== Proteome of laser-microdissected, non-embedded adult mouse liver sections (1 to 221 of 2214) ==

Fresh-frozen adult male C57BL/6 mouse liver was cryosectioned without any embedding medium. Sections were stained with hematoxylin, and small regions of homogeneous liver tissue were cut out by laser-capture microdissection, digested with the bead-based SP3 protocol and analysed by label-free LC-MS/MS. This unembedded tissue served as the reference against which gelatin and low-melting-point agarose embedding were judged.

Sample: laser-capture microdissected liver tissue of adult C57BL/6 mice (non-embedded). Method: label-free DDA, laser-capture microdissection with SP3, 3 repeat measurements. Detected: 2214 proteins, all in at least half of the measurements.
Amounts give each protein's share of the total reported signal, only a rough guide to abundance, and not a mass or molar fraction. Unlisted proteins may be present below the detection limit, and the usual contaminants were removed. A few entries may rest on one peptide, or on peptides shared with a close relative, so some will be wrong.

1. Carbamoyl-phosphate synthase [ammonia], mitochondrial (Cps1)  7.3%
2. Betaine--homocysteine S-methyltransferase 1 (Bhmt)  2.6%
3. ATP synthase F(1) complex subunit alpha, mitochondrial (Atp5f1a)  1.4%
4. Microsomal glutathione S-transferase 1 (Mgst1)  1%
5. Hydroxymethylglutaryl-CoA synthase, mitochondrial (Hmgcs2)  0.98%
6. 3-ketoacyl-CoA thiolase, mitochondrial (Acaa2)  0.97%
7. Keratin, type II cytoskeletal 8 (Krt8)  0.95%
8. Uricase (Uox)  0.86%
9. Estradiol 17 beta-dehydrogenase 5 (Akr1c6)  0.86%
10. Cytosolic 10-formyltetrahydrofolate dehydrogenase (Aldh1l1)  0.75%
11. S-adenosylmethionine synthase isoform type-1 (Mat1a)  0.74%
12. Argininosuccinate synthase (Ass1)  0.74%
13. Elongation factor 1-alpha 1 (Eef1a1)  0.74%
14. 4-hydroxyphenylpyruvate dioxygenase (Hpd)  0.73%
15. Fructose-bisphosphate aldolase B (Aldob)  0.73%
16. Sterol carrier protein 2 (Scp2)  0.73%
17. Heat shock protein HSP 90-beta (Hsp90ab1)  0.67%
18. Trifunctional enzyme subunit alpha, mitochondrial (Hadha)  0.66%
19. Dimethylglycine dehydrogenase, mitochondrial (Dmgdh)  0.66%
20. Trifunctional enzyme subunit beta, mitochondrial (Hadhb)  0.63%
21. ATP synthase F(1) complex catalytic subunit beta, mitochondrial (Atp5f1b)  0.57%
22. Histone H2B type 2-B (H2bc18)  0.56%
23. Argininosuccinate lyase (Asl)  0.55%
24. Pyruvate carboxylase, mitochondrial (Pc)  0.55%
25. Aspartate aminotransferase, mitochondrial (Got2)  0.54%
26. Histone H3.2 (H3c2)  0.53%, found in 2 of 3
27. L-lactate dehydrogenase A chain (Ldha)  0.52%
28. Glutamate dehydrogenase 1, mitochondrial (Glud1)  0.52%
29. Alpha-aminoadipic semialdehyde synthase, mitochondrial (Aass)  0.5%
30. Catalase (Cat)  0.49%
31. Heat shock cognate 71 kDa protein (Hspa8)  0.48%
32. Hemoglobin subunit beta-1 (Hbb-b1)  0.47%
33. Adenosylhomocysteinase (Ahcy)  0.47%
34. 60 kDa heat shock protein, mitochondrial (Hspd1)  0.46%
35. Glycine N-methyltransferase (Gnmt)  0.43%
36. Peroxisomal bifunctional enzyme (Ehhadh)  0.43%
37. Aconitate hydratase, mitochondrial (Aco2)  0.41%
38. Aldehyde dehydrogenase, mitochondrial (Aldh2)  0.41%
39. Peroxisomal acyl-coenzyme A oxidase 1 (Acox1)  0.39%
40. Protein disulfide-isomerase (P4hb)  0.39%
41. Peroxiredoxin-1 (Prdx1)  0.39%
42. Succinate dehydrogenase [ubiquinone] flavoprotein subunit, mitochondrial (Sdha)  0.38%
43. Sarcosine dehydrogenase, mitochondrial (Sardh)  0.37%
44. Carboxylesterase 1D (Ces1d)  0.36%
45. ATP-binding cassette sub-family D member 3 (Abcd3)  0.34%
46. Endoplasmic reticulum chaperone BiP (Hspa5)  0.33%
47. Glyceraldehyde-3-phosphate dehydrogenase (Gapdh)  0.33%
48. Cytochrome P450 2E1 (Cyp2e1)  0.32%
49. Histone H4 (H4c1)  0.31%
50. Phenylalanine-4-hydroxylase (Pah)  0.31%
51. Long-chain-fatty-acid--CoA ligase 1 (Acsl1)  0.31%
52. Peroxisomal multifunctional enzyme type 2 (Hsd17b4)  0.3%
53. Malate dehydrogenase, cytoplasmic (Mdh1)  0.3%
54. Hemoglobin subunit beta-2 (Hbb-b2)  0.29%
55. Aldehyde dehydrogenase 1A1 (Aldh1a1)  0.29%
56. Albumin (Alb)  0.28%
57. Medium-chain specific acyl-CoA dehydrogenase, mitochondrial (Acadm)  0.28%
58. Cytochrome b5 (Cyb5a)  0.28%
59. Heat shock protein 75 kDa, mitochondrial (Trap1)  0.28%
60. Protein disulfide-isomerase A3 (Pdia3)  0.28%
61. Stress-70 protein, mitochondrial (Hspa9)  0.28%
62. Bifunctional epoxide hydrolase 2 (Ephx2)  0.27%
63. Very long-chain specific acyl-CoA dehydrogenase, mitochondrial (Acadvl)  0.27%
64. Non-selective voltage-gated ion channel VDAC1 (Vdac1)  0.26%
65. Triokinase/FMN cyclase (Tkfc)  0.26%
66. Flavin-containing monooxygenase 5 (Fmo5)  0.26%
67. ATP synthase F(1) complex subunit gamma, mitochondrial (Atp5f1c)  0.26%
68. Large ribosomal subunit protein eL8 (Rpl7a)  0.25%
69. Cytochrome P450 2D26 (Cyp2d26)  0.24%
70. Succinate dehydrogenase [ubiquinone] iron-sulfur subunit, mitochondrial (Sdhb)  0.24%
71. Acyl-coenzyme A synthetase ACSM1, mitochondrial (Acsm1)  0.24%
72. Long-chain fatty acid transport protein 2 (Slc27a2)  0.24%
73. Polyubiquitin-B (Ubb)  0.23%, found in 2 of 3
74. Electron transfer flavoprotein subunit beta (Etfb)  0.23%
75. Transketolase (Tkt)  0.23%
76. Solute carrier family 25 member 3 (Slc25a3)  0.23%
77. Glutathione S-transferase Mu 1 (Gstm1)  0.22%
78. Heterogeneous nuclear ribonucleoprotein U (Hnrnpu)  0.22%
79. Transitional endoplasmic reticulum ATPase (Vcp)  0.22%
80. Carnitine O-palmitoyltransferase 2, mitochondrial (Cpt2)  0.22%
81. UDP-glucuronosyltransferase 2B17 (Ugt2b17)  0.21%
82. Electron transfer flavoprotein-ubiquinone oxidoreductase, mitochondrial (Etfdh)  0.21%
83. Acyl-CoA dehydrogenase family member 11 (Acad11)  0.21%
84. Cytochrome P450 4A14 (Cyp4a14)  0.21%
85. Carboxylesterase 3A (Ces3a)  0.21%
86. Heterogeneous nuclear ribonucleoprotein A3 (Hnrnpa3)  0.21%
87. Large ribosomal subunit protein uL13 (Rpl13a)  0.21%
88. Sorbitol dehydrogenase (Sord)  0.21%
89. Small ribosomal subunit protein eS8 (Rps8)  0.21%
90. Glutamine synthetase (Glul)  0.2%
91. Small ribosomal subunit protein eS26 (Rps26)  0.2%
92. Endoplasmin (Hsp90b1)  0.2%
93. ATP synthase peripheral stalk subunit OSCP, mitochondrial (Atp5po)  0.2%
94. Apoptosis-inducing factor 1, mitochondrial (Aifm1)  0.19%
95. Serum paraoxonase/arylesterase 1 (Pon1)  0.19%
96. NADPH--cytochrome P450 reductase (Por)  0.19%
97. Arylacetamide deacetylase (Aadac)  0.19%
98. Amine oxidase [flavin-containing] B (Maob)  0.19%
99. Electrogenic aspartate/glutamate antiporter SLC25A13, mitochondrial (Slc25a13)  0.19%
100. Small ribosomal subunit protein eS1 (Rps3a)  0.19%
101. Aldehyde dehydrogenase family 3 member A2 (Aldh3a2)  0.19%
102. Cytochrome P450 2D10 (Cyp2d10)  0.18%
103. Large ribosomal subunit protein eL22 (Rpl22)  0.18%
104. Elongation factor 2 (Eef2)  0.18%
105. Calreticulin (Calr)  0.18%
106. Serotransferrin (Tf)  0.18%
107. Long-chain fatty acid transport protein 5 (Slc27a5)  0.18%
108. C-1-tetrahydrofolate synthase, cytoplasmic (Mthfd1)  0.18%
109. Cytochrome b-c1 complex subunit 2, mitochondrial (Uqcrc2)  0.18%
110. Large ribosomal subunit protein uL30 (Rpl7)  0.17%
111. Large ribosomal subunit protein eL6 (Rpl6)  0.17%
112. Glycogen phosphorylase, liver form (Pygl)  0.17%
113. Acetyl-CoA acetyltransferase, mitochondrial (Acat1)  0.17%
114. Delta-1-pyrroline-5-carboxylate dehydrogenase, mitochondrial (Aldh4a1)  0.17%
115. 2-aminomuconic semialdehyde dehydrogenase (Aldh8a1)  0.17%
116. UDP-glucuronosyltransferase 1A1 (Ugt1a1)  0.17%
117. Small ribosomal subunit protein uS4 (Rps9)  0.17%
118. Peroxiredoxin-4 (Prdx4)  0.16%
119. Arginase-1 (Arg1)  0.16%
120. Large ribosomal subunit protein uL3 (Rpl3)  0.16%
121. Ubiquitin-ribosomal protein eS31 fusion protein (Rps27a)  0.16%
122. Complement C3 (C3)  0.16%
123. Large ribosomal subunit protein uL4 (Rpl4)  0.16%
124. Heterogeneous nuclear ribonucleoproteins A2/B1 (Hnrnpa2b1)  0.16%
125. Glutaryl-CoA dehydrogenase, mitochondrial (Gcdh)  0.16%
126. Histone H2A.V (H2az2)  0.16%
127. Fumarylacetoacetase (Fah)  0.16%
128. NADH-cytochrome b5 reductase 3 (Cyb5r3)  0.16%
129. Glutathione S-transferase P 1 (Gstp1)  0.15%
130. Protein disulfide-isomerase A4 (Pdia4)  0.15%
131. D-beta-hydroxybutyrate dehydrogenase, mitochondrial (Bdh1)  0.15%
132. Large ribosomal subunit protein eL31 (Rpl31)  0.15%
133. H2B.U histone 2 (H2bu2)  0.15%
134. Epoxide hydrolase 1 (Ephx1)  0.15%
135. Nucleolin (Ncl)  0.15%
136. Large ribosomal subunit protein eL19 (Rpl19)  0.15%
137. Staphylococcal nuclease domain-containing protein 1 (Snd1)  0.15%
138. 4-trimethylaminobutyraldehyde dehydrogenase (Aldh9a1)  0.15%
139. Urocanate hydratase (Uroc1)  0.15%
140. Aldo-keto reductase family 1 member C18 (Akr1c18)  0.14%
141. Kynurenine 3-monooxygenase (Kmo)  0.14%
142. Small ribosomal subunit protein eS4 (Rps4x)  0.14%
143. Cytochrome P450 2C40 (Cyp2c40)  0.14%
144. Small ribosomal subunit protein uS5 (Rps2)  0.14%
145. Pregnancy zone protein (Pzp)  0.14%
146. Clathrin heavy chain 1 (Cltc)  0.14%
147. Mitochondrial 10-formyltetrahydrofolate dehydrogenase (Aldh1l2)  0.14%, found in 2 of 3
148. Microsomal triglyceride transfer protein large subunit (Mttp)  0.14%
149. Cytochrome P450 2C29 (Cyp2c29)  0.14%
150. Cytochrome b-c1 complex subunit 1, mitochondrial (Uqcrc1)  0.14%
151. Dolichyl-diphosphooligosaccharide--protein glycosyltransferase subunit 1 (Rpn1)  0.14%
152. Small ribosomal subunit protein uS3 (Rps3)  0.14%
153. Cytochrome P450 4A10 (Cyp4a10)  0.14%
154. Small ribosomal subunit protein eS17 (Rps17)  0.14%
155. Fatty acid synthase (Fasn)  0.14%
156. Electron transfer flavoprotein subunit alpha, mitochondrial (Etfa)  0.14%
157. Heat shock protein HSP 90-alpha (Hsp90aa1)  0.14%
158. Fibrinogen alpha chain (Fga)  0.13%
159. 17-beta-hydroxysteroid dehydrogenase 13 (Hsd17b13)  0.13%
160. Retinol dehydrogenase 7 (Rdh7)  0.13%
161. Small ribosomal subunit protein uS11 (Rps14)  0.13%
162. Ornithine aminotransferase, mitochondrial (Oat)  0.13%
163. Enoyl-CoA hydratase, mitochondrial (Echs1)  0.13%
164. ADP/ATP translocase 2 (Slc25a5)  0.13%
165. Focal adhesion kinase 1 (Ptk2)  0.13%
166. Small ribosomal subunit protein uS17 (Rps11)  0.13%
167. Ras-related protein Rab-1A (Rab1a)  0.13%
168. Alcohol dehydrogenase 1 (Adh1)  0.13%
169. Indolethylamine N-methyltransferase (Inmt)  0.13%
170. Elongation factor 1-gamma (Eef1g)  0.13%
171. Phosphoglucomutase-1 (Pgm1)  0.12%
172. Succinate--CoA ligase [GDP-forming] subunit beta, mitochondrial (Suclg2)  0.12%
173. Malate dehydrogenase, mitochondrial (Mdh2)  0.12%
174. Ribosome-binding protein 1 (Rrbp1)  0.12%
175. Large ribosomal subunit protein eL15 (Rpl15)  0.12%
176. Enoyl-CoA delta isomerase 1, mitochondrial (Eci1)  0.12%
177. Large ribosomal subunit protein uL24 (Rpl26)  0.12%
178. Methylmalonate-semialdehyde/malonate-semialdehyde dehydrogenase [acylating], mitochondrial (Aldh6a1)  0.12%
179. Ras GTPase-activating-like protein IQGAP2 (Iqgap2)  0.12%
180. 3-ketoacyl-CoA thiolase A, peroxisomal (Acaa1a)  0.12%
181. Large ribosomal subunit protein eL28 (Rpl28)  0.12%
182. Aspartate aminotransferase, cytoplasmic (Got1)  0.12%
183. Glutathione S-transferase A3 (Gsta3)  0.11%
184. Myosin-9 (Myh9)  0.11%
185. Glutathione S-transferase P 2 (Gstp2)  0.11%
186. Propionyl-CoA carboxylase beta chain, mitochondrial (Pccb)  0.11%
187. Long-chain-fatty-acid--CoA ligase 6 (Acsl6)  0.11%, found in 2 of 3
188. Myozenin-3 (Myoz3)  0.11%, found in 2 of 3
189. Isovaleryl-CoA dehydrogenase, mitochondrial (Ivd)  0.11%
190. Alanine aminotransferase 2 (Gpt2)  0.11%
191. Isocitrate dehydrogenase [NADP], mitochondrial (Idh2)  0.11%
192. Mitochondrial amidoxime reducing component 2 (Mtarc2)  0.11%
193. Flavin-containing monooxygenase 1 (Fmo1)  0.11%
194. Long-chain specific acyl-CoA dehydrogenase, mitochondrial (Acadl)  0.11%
195. Fumarate hydratase, mitochondrial (Fh)  0.11%
196. Protein NipSnap homolog 1 (Nipsnap1)  0.11%
197. Ornithine transcarbamylase, mitochondrial (Otc)  0.11%
198. Cytochrome P450 2C39 (Cyp2c39)  0.11%
199. Aldo-keto reductase family 1 member D1 (Akr1d1)  0.11%
200. Carnitine O-palmitoyltransferase 1, liver isoform (Cpt1a)  0.11%
201. Cytochrome P450 2C37 (Cyp2c37)  0.11%
202. Medium-chain acyl-CoA ligase ACSF2, mitochondrial (Acsf2)  0.11%
203. Large ribosomal subunit protein uL15 (Rpl27a)  0.11%
204. Methylmalonyl-CoA mutase, mitochondrial (Mmut)  0.11%
205. Cytoplasmic aconitate hydratase (Aco1)  0.11%
206. Phosphoenolpyruvate carboxykinase, cytosolic [GTP] (Pck1)  0.11%
207. L-gulonolactone oxidase (Gulo)  0.1%
208. Adenosine kinase (Adk)  0.1%
209. Large ribosomal subunit protein uL10 (Rplp0)  0.1%
210. Alcohol dehydrogenase class-3 (Adh5)  0.1%
211. Small ribosomal subunit protein eS6 (Rps6)  0.1%
212. Large ribosomal subunit protein eL18 (Rpl18)  0.1%
213. Prohibitin-2 (Phb2)  0.1%
214. Formimidoyltransferase-cyclodeaminase (Ftcd)  0.1%
215. START domain-containing protein 10 (Stard10)  0.1%
216. Proline dehydrogenase 1, mitochondrial (Prodh)  0.1%
217. Peroxisomal acyl-coenzyme A oxidase 2 (Acox2)  0.1%
218. Small ribosomal subunit protein uS13 (Rps18)  0.1%
219. Isocitrate dehydrogenase [NADP] cytoplasmic (Idh1)  0.1%
220. Large ribosomal subunit protein uL23 (Rpl23a)  0.098%
221. Dihydropyrimidine dehydrogenase [NADP(+)] (Dpyd)  0.097%

Carbamoyl-phosphate synthase 1, the entry enzyme of the urea cycle, leads the list by a wide margin, with argininosuccinate synthase and lyase also near the top. The methionine and one-carbon pathway is prominent (betaine-homocysteine methyltransferase, Mat1a, adenosylhomocysteinase, glycine N-methyltransferase, dimethylglycine and sarcosine dehydrogenases), alongside mitochondrial fatty acid oxidation and ketogenesis enzymes such as Hmgcs2 and the trifunctional enzyme subunits. Hemoglobin beta reflects blood retained in the sampled tissue. The three replicates are technical repeats of the same tissue sample, not separate animals.